Danio rerio Ribosomal protein L18 (rpl18)

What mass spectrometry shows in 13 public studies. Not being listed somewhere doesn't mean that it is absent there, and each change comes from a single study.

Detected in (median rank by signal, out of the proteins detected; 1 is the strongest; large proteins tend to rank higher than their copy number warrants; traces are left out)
endothelial cells	#120 of 2000 (1 study)
PAC2 cells	#250 of 6400 (1 study)
embryo	#180 of 2700 (2 studies, 86 to 270)
liver	#280 of 3000 (2 studies, 190 to 380)
larval trunk	#420 of 5700 (1 study)
larva	#280 of 1300 (1 study)
ventricle	#860 of 5000 (1 study)
atrium	#960 of 5300 (1 study)
telencephalon	#470 of 700 (1 study)
heart atrium	#510 of 830 (1 study)
eye	#1500 of 2700 (1 study)
sperm	#2000 of 4700 (1 study)